# Coatomer subunit delta (PF3D7_1134800), Plasmodium falciparum [Q8II16]

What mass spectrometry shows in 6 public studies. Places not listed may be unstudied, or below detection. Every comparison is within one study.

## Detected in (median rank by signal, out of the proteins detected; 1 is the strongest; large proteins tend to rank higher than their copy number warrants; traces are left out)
gametocytes [no. 500 of 4300 (1 study)]
asexual blood stage (Plasmodium falciparum with Homo sapiens) [no. 680 of 5900 (1 study)]
cultured cells (Plasmodium falciparum with Homo sapiens) [no. 590 of 2500 (1 study)]
cultured cells [no. 820 of 3800 (2 studies, 780 to 860)]
stage V gametocytes [no. 760 of 2300 (1 study)]

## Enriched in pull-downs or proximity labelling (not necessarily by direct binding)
PHD2-GFP pull-down vs control beads — GFP-trap pull-downs from nuclear extract of mixed-stage asexual Plasmodium falciparum 3D7 parasites — 3.8x (n=4)
PF3D7_0306100-GFP pull-down vs control beads — GFP-trap pull-downs from nuclear extract of mixed-stage asexual Plasmodium falciparum 3D7 parasites — 3.9x (n=4)
PF3D7_1451200-GFP pull-down vs control beads — GFP-trap pull-downs from nuclear extract of mixed-stage asexual Plasmodium falciparum 3D7 parasites — 2.8x (n=4)